A0A291NH33 – IgG lambda chain constant region, Felis catus

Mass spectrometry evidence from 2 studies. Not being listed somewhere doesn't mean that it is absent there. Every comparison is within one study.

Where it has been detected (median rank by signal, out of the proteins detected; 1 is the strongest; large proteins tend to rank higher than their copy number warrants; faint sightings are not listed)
blood serum  #46 of 140 (1 study)
renal medulla  #980 of 2400 (1 study)
renal cortex  #1800 of 2600 (1 study)